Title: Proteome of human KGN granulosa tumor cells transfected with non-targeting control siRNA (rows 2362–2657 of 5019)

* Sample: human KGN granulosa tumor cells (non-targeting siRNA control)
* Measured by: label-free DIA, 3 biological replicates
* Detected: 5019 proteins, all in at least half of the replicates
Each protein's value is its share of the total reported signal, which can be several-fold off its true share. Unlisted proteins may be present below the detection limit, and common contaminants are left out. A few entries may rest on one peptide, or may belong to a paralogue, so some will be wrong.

rank,gene,accession,protein_name,share (ppm),detected_in
2362,APPL2,Q8NEU8,DCC-interacting protein 13-beta,34,3/3
2363,RBP1,P09455,Retinol-binding protein 1,34,3/3
2364,PPP1R13L,Q8WUF5,RelA-associated inhibitor,34,3/3
2365,SQLE,Q14534,Squalene monooxygenase,34,3/3
2366,RBM4,Q9BWF3,RNA-binding protein 4,34,3/3
2367,RAE1,P78406,mRNA export factor RAE1,34,3/3
2368,VPS4A,Q9UN37,Vacuolar protein sorting-associated protein 4A,34,3/3
2369,SMIM20,Q8N5G0,Small integral membrane protein 20,34,2/3
2370,IKBKG,Q9Y6K9,NF-kappa-B essential modulator,34,3/3
2371,CHTOP,Q9Y3Y2,Chromatin target of PRMT1 protein,34,3/3
2372,RBM26,Q5T8P6,RNA-binding protein 26,34,3/3
2373,FAM184A,Q8NB25,Protein FAM184A,34,3/3
2374,COMMD4,Q9H0A8,COMM domain-containing protein 4,34,3/3
2375,MRPL24,Q96A35,Large ribosomal subunit protein uL24m,34,3/3
2376,DBT,P11182,"Lipoamide acyltransferase component of branched-chain alpha-keto acid dehydrogenase complex, mitochondrial",34,3/3
2377,UACA,Q9BZF9,Uveal autoantigen with coiled-coil domains and ankyrin repeats,34,3/3
2378,RIF1,Q5UIP0,Telomere-associated protein RIF1,34,3/3
2379,NAPG,Q99747,Gamma-soluble NSF attachment protein,34,3/3
2380,THOP1,P52888,Thimet oligopeptidase,34,3/3
2381,IQGAP3,Q86VI3,Ras GTPase-activating-like protein IQGAP3,34,3/3
2382,CREB1,P16220,Cyclic AMP-responsive element-binding protein 1,34,3/3
2383,PHLDB1,Q86UU1,Pleckstrin homology-like domain family B member 1,34,3/3
2384,PPP6R3,Q5H9R7,Serine/threonine-protein phosphatase 6 regulatory subunit 3,34,3/3
2385,FN3KRP,Q9HA64,Ketosamine-3-kinase,34,3/3
2386,CDC42BPB,Q9Y5S2,Serine/threonine-protein kinase MRCK beta,34,3/3
2387,PACS1,Q6VY07,Phosphofurin acidic cluster sorting protein 1,34,3/3
2388,EIF2B4,Q9UI10,Translation initiation factor eIF2B subunit delta,34,3/3
2389,PIGS,Q96S52,GPI-anchor transamidase component PIGS,34,3/3
2390,CLPX,O76031,"ATP-dependent clpX-like chaperone, mitochondrial",34,3/3
2391,SEPTIN8,Q92599,Septin-8,34,3/3
2392,NDUFB3,O43676,NADH dehydrogenase [ubiquinone] 1 beta subcomplex subunit 3,34,3/3
2393,STK10,O94804,Serine/threonine-protein kinase 10,34,3/3
2394,ARHGEF10,O15013,Rho guanine nucleotide exchange factor 10,33,3/3
2395,STRIP1,Q5VSL9,Striatin-interacting protein 1,33,3/3
2396,DPYD,Q12882,Dihydropyrimidine dehydrogenase [NADP(+)],33,3/3
2397,TMEM230,Q96A57,Transmembrane protein 230,33,3/3
2398,SCYL1,Q96KG9,N-terminal kinase-like protein,33,3/3
2399,TP53I11,O14683,Tumor protein p53-inducible protein 11,33,3/3
2400,RRS1,Q15050,Ribosome biogenesis regulatory protein homolog,33,3/3
2401,PKP2,Q99959,Plakophilin-2,33,3/3
2402,PBLD,P30039,Phenazine biosynthesis-like domain-containing protein,33,3/3
2403,OSBPL11,Q9BXB4,Oxysterol-binding protein-related protein 11,33,3/3
2404,SNX27,Q96L92,Sorting nexin-27,33,3/3
2405,PRPS2,P11908,Ribose-phosphate pyrophosphokinase 2,33,3/3
2406,SPG21,Q9NZD8,Maspardin,33,3/3
2407,ABCC1,P33527,Multidrug resistance-associated protein 1,33,3/3
2408,USP15,Q9Y4E8,Ubiquitin carboxyl-terminal hydrolase 15,33,3/3
2409,PPP1R2,P41236,Protein phosphatase inhibitor 2,33,3/3
2410,MRPL4,Q9BYD3,Large ribosomal subunit protein uL4m,33,3/3
2411,TRIP12,Q14669,E3 ubiquitin-protein ligase TRIP12,33,3/3
2412,RABGGTB,P53611,Geranylgeranyl transferase type-2 subunit beta,33,3/3
2413,FADD,Q13158,FAS-associated death domain protein,33,3/3
2414,MRPS30,Q9NP92,Large ribosomal subunit protein mL65,33,3/3
2415,PLCB3,Q01970,"1-phosphatidylinositol 4,5-bisphosphate phosphodiesterase beta-3",33,3/3
2416,LCP1,P13796,Plastin-2,33,3/3
2417,NAV1,Q8NEY1,Neuron navigator 1,33,3/3
2418,TMEM47,Q9BQJ4,Transmembrane protein 47,33,3/3
2419,ROCK2,O75116,Rho-associated protein kinase 2,33,3/3
2420,TLN2,Q9Y4G6,Talin-2,33,3/3
2421,ERC1,Q8IUD2,ELKS/Rab6-interacting/CAST family member 1,33,3/3
2422,RPS6KA3,P51812,Ribosomal protein S6 kinase alpha-3,33,3/3
2423,CDK5,Q00535,Cyclin-dependent kinase 5,33,3/3
2424,KRR1,Q13601,KRR1 small subunit processome component homolog,33,3/3
2425,TTC9,Q92623,Tetratricopeptide repeat protein 9A,32,3/3
2426,ADK,P55263,Adenosine kinase,32,3/3
2427,GRB10,Q13322,Growth factor receptor-bound protein 10,32,3/3
2428,GALE,Q14376,UDP-glucose 4-epimerase,32,3/3
2429,HECTD1,Q9ULT8,E3 ubiquitin-protein ligase HECTD1,32,3/3
2430,GBP2,P32456,Guanylate-binding protein 2,32,3/3
2431,CARD16,Q5EG05,Caspase recruitment domain-containing protein 16,32,3/3
2432,DIP2B,Q9P265,Disco-interacting protein 2 homolog B,32,3/3
2433,DFFA,O00273,DNA fragmentation factor subunit alpha,32,3/3
2434,HOOK3,Q86VS8,Protein Hook homolog 3,32,3/3
2435,SPECC1L,Q69YQ0,Cytospin-A,32,3/3
2436,TRIM71,Q2Q1W2,E3 ubiquitin-protein ligase TRIM71,32,2/3
2437,PRPF6,O94906,Pre-mRNA-processing factor 6,32,3/3
2438,DARS2,Q6PI48,"Aspartate--tRNA ligase, mitochondrial",32,3/3
2439,GOLGA2,Q08379,Golgin subfamily A member 2,32,3/3
2440,GNL3,Q9BVP2,Guanine nucleotide-binding protein-like 3,32,3/3
2441,ELAC2,Q9BQ52,Zinc phosphodiesterase ELAC protein 2,32,3/3
2442,MIA2,Q96PC5,Melanoma inhibitory activity protein 2,32,3/3
2443,COX17,Q14061,Cytochrome c oxidase copper chaperone,32,3/3
2444,KIF13B,Q9NQT8,Kinesin-like protein KIF13B,32,3/3
2445,MRPL39,Q9NYK5,Large ribosomal subunit protein mL39,32,3/3
2446,ICMT,O60725,Protein-S-isoprenylcysteine O-methyltransferase,32,3/3
2447,MRPL16,Q9NX20,Large ribosomal subunit protein uL16m,32,3/3
2448,MORF4L1,Q9UBU8,Mortality factor 4-like protein 1,32,3/3
2449,CHAMP1,Q96JM3,Chromosome alignment-maintaining phosphoprotein 1,32,3/3
2450,TNPO2,O14787,Transportin-2,32,3/3
2451,SLC1A4,P43007,Neutral amino acid transporter A,32,3/3
2452,IL18,Q14116,Interleukin-18,32,3/3
2453,UBXN4,Q92575,UBX domain-containing protein 4,32,3/3
2454,GAPVD1,Q14C86,GTPase-activating protein and VPS9 domain-containing protein 1,32,3/3
2455,NCBP1,Q09161,Nuclear cap-binding protein subunit 1,32,3/3
2456,STUB1,Q9UNE7,E3 ubiquitin-protein ligase CHIP,32,3/3
2457,EIF4G3,O43432,Eukaryotic translation initiation factor 4 gamma 3,32,3/3
2458,LDAF1,Q96B96,Lipid droplet assembly factor 1,32,3/3
2459,POLR1C,O15160,DNA-directed RNA polymerases I and III subunit RPAC1,32,3/3
2460,NAT10,Q9H0A0,RNA cytidine acetyltransferase,32,3/3
2461,RABGAP1,Q9Y3P9,Rab GTPase-activating protein 1,31,3/3
2462,CASP3,P42574,Caspase-3,31,3/3
2463,STK39,Q9UEW8,STE20/SPS1-related proline-alanine-rich protein kinase,31,3/3
2464,FAM177A1,Q8N128,Protein FAM177A1,31,3/3
2465,RTCA,O00442,RNA 3'-terminal phosphate cyclase,31,3/3
2466,NRDC,O43847,Nardilysin,31,3/3
2467,DDX18,Q9NVP1,ATP-dependent RNA helicase DDX18,31,3/3
2468,ARL15,Q9NXU5,ADP-ribosylation factor-like protein 15,31,3/3
2469,GATD1,Q8NB37,Glutamine amidotransferase-like class 1 domain-containing protein 1,31,3/3
2470,SLC27A4,Q6P1M0,Long-chain fatty acid transport protein 4,31,3/3
2471,PIP4K2C,Q8TBX8,Phosphatidylinositol 5-phosphate 4-kinase type-2 gamma,31,3/3
2472,RAB34,Q9BZG1,Ras-related protein Rab-34,31,3/3
2473,SERPINE1,P05121,Plasminogen activator inhibitor 1,31,3/3
2474,YTHDF2,Q9Y5A9,YTH domain-containing family protein 2,31,3/3
2475,LYPLAL1,Q5VWZ2,Lysophospholipase-like protein 1,31,3/3
2476,NDUFC1,O43677,"NADH dehydrogenase [ubiquinone] 1 subunit C1, mitochondrial",31,3/3
2477,PRKACB,P22694,cAMP-dependent protein kinase catalytic subunit beta,31,3/3
2478,GLUL,P15104,Glutamine synthetase,31,3/3
2479,UBFD1,O14562,Ubiquitin domain-containing protein UBFD1,31,3/3
2480,EIF2B3,Q9NR50,Translation initiation factor eIF2B subunit gamma,31,3/3
2481,MRPL50,Q8N5N7,Large ribosomal subunit protein mL50,31,3/3
2482,ENY2,Q9NPA8,Transcription and mRNA export factor ENY2,31,3/3
2483,MYCBP,Q99417,c-Myc-binding protein,31,3/3
2484,TSFM,P43897,"Elongation factor Ts, mitochondrial",31,3/3
2485,LHPP,Q9H008,Phospholysine phosphohistidine inorganic pyrophosphate phosphatase,31,3/3
2486,OVCA2,Q8WZ82,Esterase OVCA2,31,3/3
2487,COMMD1,Q8N668,COMM domain-containing protein 1,31,3/3
2488,IMPA1,P29218,Inositol monophosphatase 1,31,3/3
2489,MRPL11,Q9Y3B7,Large ribosomal subunit protein uL11m,31,3/3
2490,OXA1L,Q15070,Mitochondrial inner membrane protein OXA1L,31,3/3
2491,SEMA7A,O75326,Semaphorin-7A,31,3/3
2492,PEX14,O75381,Peroxisomal membrane protein PEX14,31,3/3
2493,SLC30A7,Q8NEW0,Zinc transporter 7,31,3/3
2494,WDR11,Q9BZH6,WD repeat-containing protein 11,31,3/3
2495,UCHL5,Q9Y5K5,Ubiquitin carboxyl-terminal hydrolase isozyme L5,31,3/3
2496,AMPD2,Q01433,AMP deaminase 2,31,3/3
2497,SMARCB1,Q12824,SWI/SNF-related matrix-associated actin-dependent regulator of chromatin subfamily B member 1,31,3/3
2498,MCM4,P33991,DNA replication licensing factor MCM4,31,3/3
2499,BCL2L1,Q07817,Bcl-2-like protein 1,31,3/3
2500,DOHH,Q9BU89,Deoxyhypusine hydroxylase,31,3/3
2501,CPSF7,Q8N684,Cleavage and polyadenylation specificity factor subunit 7,31,3/3
2502,USP47,Q96K76,Ubiquitin carboxyl-terminal hydrolase 47,31,3/3
2503,PKN2,Q16513,Serine/threonine-protein kinase N2,31,3/3
2504,SGCB,Q16585,Beta-sarcoglycan,31,3/3
2505,MRPL23,Q16540,Large ribosomal subunit protein uL23m,30,3/3
2506,GSK3B,P49841,Glycogen synthase kinase-3 beta,30,3/3
2507,PC,P11498,"Pyruvate carboxylase, mitochondrial",30,3/3
2508,WASHC1,A8K0Z3,WASH complex subunit 1,30,3/3
2509,ASCC2,Q9H1I8,Activating signal cointegrator 1 complex subunit 2,30,3/3
2510,PITPNA,Q00169,Phosphatidylinositol transfer protein alpha isoform,30,3/3
2511,BCAT2,O15382,"Branched-chain-amino-acid aminotransferase, mitochondrial",30,3/3
2512,HACD2,Q6Y1H2,Very-long-chain (3R)-3-hydroxyacyl-CoA dehydratase 2,30,3/3
2513,CCZ1B,P86790,Vacuolar fusion protein CCZ1 homolog B,30,3/3
2514,PTPN23,Q9H3S7,Tyrosine-protein phosphatase non-receptor type 23,30,3/3
2515,COX6A1,P12074,"Cytochrome c oxidase subunit 6A1, mitochondrial",30,3/3
2516,SMARCA4,P51532,SWI/SNF-related matrix-associated actin-dependent regulator of chromatin subfamily A member 4,30,3/3
2517,CLPTM1,O96005,Putative lipid scramblase CLPTM1,30,3/3
2518,HDGFL3,Q9Y3E1,Hepatoma-derived growth factor-related protein 3,30,3/3
2519,ITGA2,P17301,Integrin alpha-2,30,3/3
2520,NDUFA6,P56556,NADH dehydrogenase [ubiquinone] 1 alpha subcomplex subunit 6,30,3/3
2521,BAZ1B,Q9UIG0,Tyrosine-protein kinase BAZ1B,30,3/3
2522,C11orf98,E9PRG8,Uncharacterized protein C11orf98,30,3/3
2523,PFDN4,Q9NQP4,Prefoldin subunit 4,30,3/3
2524,TRIP13,Q15645,Pachytene checkpoint protein 2 homolog,30,3/3
2525,NUDCD1,Q96RS6,NudC domain-containing protein 1,30,3/3
2526,CYP51A1,Q16850,Lanosterol 14-alpha demethylase,30,3/3
2527,EMC8,O43402,ER membrane protein complex subunit 8,30,3/3
2528,EXOC2,Q96KP1,Exocyst complex component 2,30,3/3
2529,RBM3,P98179,RNA-binding protein 3,30,3/3
2530,WASHC5,Q12768,WASH complex subunit 5,30,3/3
2531,KRTCAP2,Q8N6L1,Dolichyl-diphosphooligosaccharide--protein glycosyltransferase subunit KCP2,30,3/3
2532,OXCT1,P55809,"Succinyl-CoA:3-ketoacid coenzyme A transferase 1, mitochondrial",30,3/3
2533,P3H2,Q8IVL5,Prolyl 3-hydroxylase 2,30,3/3
2534,AKAP13,Q12802,A-kinase anchor protein 13,30,3/3
2535,VKORC1L1,Q8N0U8,Vitamin K epoxide reductase complex subunit 1-like protein 1,30,3/3
2536,PRKAG1,P54619,5'-AMP-activated protein kinase subunit gamma-1,30,3/3
2537,SUMO3,P55854,Small ubiquitin-related modifier 3,30,3/3
2538,MRPL18,Q9H0U6,Large ribosomal subunit protein uL18m,30,3/3
2539,LZIC,Q8WZA0,Protein LZIC,30,3/3
2540,UQCRH,P07919,"Cytochrome b-c1 complex subunit 6, mitochondrial",30,3/3
2541,POLR2E,P19388,"DNA-directed RNA polymerases I, II, and III subunit RPABC1",30,3/3
2542,NCS1,P62166,Neuronal calcium sensor 1,30,3/3
2543,FHIP2A,Q5W0V3,FHF complex subunit HOOK interacting protein 2A,30,3/3
2544,COL4A2,P08572,Collagen alpha-2(IV) chain,30,3/3
2545,NOP2,P46087,28S rRNA (cytosine(4447)-C(5))-methyltransferase,30,3/3
2546,ARFGAP1,Q8N6T3,ADP-ribosylation factor GTPase-activating protein 1,30,3/3
2547,ANKMY2,Q8IV38,Ankyrin repeat and MYND domain-containing protein 2,30,3/3
2548,OSBPL9,Q96SU4,Oxysterol-binding protein-related protein 9,30,3/3
2549,POLR2I,P36954,DNA-directed RNA polymerase II subunit RPB9,29,3/3
2550,LGMN,Q99538,Legumain,29,3/3
2551,MRPS6,P82932,Small ribosomal subunit protein bS6m,29,3/3
2552,PARP9,Q8IXQ6,Protein mono-ADP-ribosyltransferase PARP9,29,3/3
2553,NT5C3A,Q9H0P0,Cytosolic 5'-nucleotidase 3A,29,3/3
2554,HTATSF1,O43719,17S U2 SnRNP complex component HTATSF1,29,3/3
2555,MARCHF5,Q9NX47,E3 ubiquitin-protein ligase MARCHF5,29,3/3
2556,MCM6,Q14566,DNA replication licensing factor MCM6,29,3/3
2557,GTF2F2,P13984,General transcription factor IIF subunit 2,29,3/3
2558,CYP20A1,Q6UW02,Cytochrome P450 20A1,29,3/3
2559,MRPS35,P82673,Small ribosomal subunit protein mS35,29,3/3
2560,FKBP5,Q13451,Peptidyl-prolyl cis-trans isomerase FKBP5,29,3/3
2561,SMU1,Q2TAY7,WD40 repeat-containing protein SMU1,29,3/3
2562,VCAN,P13611,Versican core protein,29,3/3
2563,LOX,P28300,Protein-lysine 6-oxidase,29,3/3
2564,RND3,P61587,Rho-related GTP-binding protein RhoE,29,3/3
2565,PREPL,Q4J6C6,Prolyl endopeptidase-like,29,3/3
2566,MT-CYB,P00156,Cytochrome b,29,3/3
2567,CRAT,P43155,Carnitine O-acetyltransferase,29,3/3
2568,TCEAL3,Q969E4,Transcription elongation factor A protein-like 3,29,3/3
2569,YIPF4,Q9BSR8,Protein YIPF4,29,3/3
2570,NAA15,Q9BXJ9,"N-alpha-acetyltransferase 15, NatA auxiliary subunit",29,3/3
2571,TMBIM6,P55061,Bax inhibitor 1,29,3/3
2572,CDK7,P50613,Cyclin-dependent kinase 7,29,3/3
2573,MRPL58,Q14197,Large ribosomal subunit protein mL62,29,3/3
2574,COX6B1,P14854,Cytochrome c oxidase subunit 6B1,29,3/3
2575,NDE1,Q9NXR1,Nuclear distribution protein nudE homolog 1,29,3/3
2576,PTK7,Q13308,Inactive tyrosine-protein kinase 7,29,3/3
2577,CASK,O14936,Peripheral plasma membrane protein CASK,29,3/3
2578,NQO2,P16083,Ribosyldihydronicotinamide dehydrogenase [quinone],29,3/3
2579,ARL6IP6,Q8N6S5,ADP-ribosylation factor-like protein 6-interacting protein 6,29,3/3
2580,HS1BP3,Q53T59,HCLS1-binding protein 3,29,3/3
2581,SNAP29,O95721,Synaptosomal-associated protein 29,29,3/3
2582,ANKFY1,Q9P2R3,Rabankyrin-5,29,3/3
2583,ALDH16A1,Q8IZ83,Aldehyde dehydrogenase family 16 member A1,29,3/3
2584,EPS15L1,Q9UBC2,Epidermal growth factor receptor substrate 15-like 1,29,3/3
2585,AKT1S1,Q96B36,Proline-rich AKT1 substrate 1,29,3/3
2586,NAT14,Q8WUY8,Probable N-acetyltransferase 14,29,3/3
2587,LBH,Q53QV2,Protein LBH,29,3/3
2588,CPOX,P36551,"Oxygen-dependent coproporphyrinogen-III oxidase, mitochondrial",29,3/3
2589,HNRNPLL,Q8WVV9,Heterogeneous nuclear ribonucleoprotein L-like,28,3/3
2590,ARMCX3,Q9UH62,Armadillo repeat-containing X-linked protein 3,28,3/3
2591,CUL5,Q93034,Cullin-5,28,3/3
2592,ARHGAP29,Q52LW3,Rho GTPase-activating protein 29,28,3/3
2593,MRPL38,Q96DV4,Large ribosomal subunit protein mL38,28,3/3
2594,PLK1,P53350,Serine/threonine-protein kinase PLK1,28,3/3
2595,MKI67,P46013,Proliferation marker protein Ki-67,28,3/3
2596,BYSL,Q13895,Bystin,28,3/3
2597,CNOT1,A5YKK6,CCR4-NOT transcription complex subunit 1,28,3/3
2598,NUP205,Q92621,Nuclear pore complex protein Nup205,28,3/3
2599,NHP2,Q9NX24,H/ACA ribonucleoprotein complex subunit 2,28,3/3
2600,TXN2,Q99757,"Thioredoxin, mitochondrial",28,3/3
2601,NOL3,O60936,Nucleolar protein 3,28,3/3
2602,S100A12,P80511,Protein S100-A12,28,3/3
2603,NENF,Q9UMX5,Neudesin,28,3/3
2604,GOLGB1,Q14789,Golgin subfamily B member 1,28,3/3
2605,CLIP2,Q9UDT6,CAP-Gly domain-containing linker protein 2,28,3/3
2606,SMIM15,Q7Z3B0,Small integral membrane protein 15,28,3/3
2607,RWDD1,Q9H446,RWD domain-containing protein 1,28,3/3
2608,MRPL48,Q96GC5,Large ribosomal subunit protein mL48,28,3/3
2609,MIPEP,Q99797,Mitochondrial intermediate peptidase,28,3/3
2610,POGLUT3,Q7Z4H8,Protein O-glucosyltransferase 3,28,3/3
2611,EXOC7,Q9UPT5,Exocyst complex component 7,28,3/3
2612,MRPL47,Q9HD33,Large ribosomal subunit protein uL29m,28,3/3
2613,GHDC,Q8N2G8,GH3 domain-containing protein,28,3/3
2614,OGT,O15294,UDP-N-acetylglucosamine--peptide N-acetylglucosaminyltransferase 110 kDa subunit,28,3/3
2615,STRN4,Q9NRL3,Striatin-4,28,3/3
2616,EFL1,Q7Z2Z2,Elongation factor-like GTPase 1,28,3/3
2617,GTPBP4,Q9BZE4,GTP-binding protein 4,28,3/3
2618,DENND10,Q8TCE6,DENN domain-containing protein 10,28,3/3
2619,EGFR,P00533,Epidermal growth factor receptor,28,3/3
2620,PI4K2A,Q9BTU6,Phosphatidylinositol 4-kinase type 2-alpha,28,3/3
2621,NHLRC2,Q8NBF2,NHL repeat-containing protein 2,28,3/3
2622,PWP1,Q13610,Periodic tryptophan protein 1 homolog,28,3/3
2623,POLR2B,P30876,DNA-directed RNA polymerase II subunit RPB2,28,3/3
2624,DNAJC19,Q96DA6,Mitochondrial import inner membrane translocase subunit TIM14,28,3/3
2625,CHMP6,Q96FZ7,Charged multivesicular body protein 6,28,3/3
2626,MFSD1,Q9H3U5,Lysosomal dipeptide transporter MFSD1,28,3/3
2627,LDLR,P01130,Low-density lipoprotein receptor,28,3/3
2628,RFTN1,Q14699,Raftlin,27,3/3
2629,YME1L1,Q96TA2,ATP-dependent zinc metalloprotease YME1L1,27,3/3
2630,GRN,P28799,Progranulin,27,3/3
2631,AXL,P30530,Tyrosine-protein kinase receptor UFO,27,3/3
2632,MRPL2,Q5T653,Large ribosomal subunit protein uL2m,27,3/3
2633,XPO5,Q9HAV4,Exportin-5,27,3/3
2634,LPCAT1,Q8NF37,Lysophosphatidylcholine acyltransferase 1,27,3/3
2635,GSDMD,P57764,Gasdermin-D,27,3/3
2636,NEDD4L,Q96PU5,E3 ubiquitin-protein ligase NEDD4-like,27,3/3
2637,COA6,Q5JTJ3,Cytochrome c oxidase assembly factor 6 homolog,27,3/3
2638,GOLPH3,Q9H4A6,Golgi phosphoprotein 3,27,3/3
2639,NUP98,P52948,Nuclear pore complex protein Nup98-Nup96,27,3/3
2640,POLR1B,Q9H9Y6,DNA-directed RNA polymerase I subunit RPA2,27,3/3
2641,HEG1,Q9ULI3,Protein HEG homolog 1,27,3/3
2642,C12orf57,Q99622,Protein C10,27,3/3
2643,VPS16,Q9H269,Vacuolar protein sorting-associated protein 16 homolog,27,3/3
2644,XPO7,Q9UIA9,Exportin-7,27,3/3
2645,PNPO,Q9NVS9,Pyridoxine-5'-phosphate oxidase,27,3/3
2646,SART1,O43290,U4/U6.U5 tri-snRNP-associated protein 1,27,3/3
2647,PTP4A1,Q93096,Protein tyrosine phosphatase type IVA 1,27,3/3
2648,PLD3,Q8IV08,5'-3' exonuclease PLD3,27,3/3
2649,UBA5,Q9GZZ9,Ubiquitin-like modifier-activating enzyme 5,27,3/3
2650,PDP1,Q9P0J1,"[Pyruvate dehydrogenase [acetyl-transferring]]-phosphatase 1, mitochondrial",27,3/3
2651,SLC35F6,Q8N357,Solute carrier family 35 member F6,27,3/3
2652,ZNF703,Q9H7S9,Zinc finger protein 703,27,3/3
2653,NFIX,Q14938,Nuclear factor 1 X-type,27,3/3
2654,EXOC5,O00471,Exocyst complex component 5,27,3/3
2655,ZNF326,Q5BKZ1,DBIRD complex subunit ZNF326,27,3/3
2656,CUL1,Q13616,Cullin-1,27,3/3
2657,PCCA,P05165,"Propionyl-CoA carboxylase alpha chain, mitochondrial",27,3/3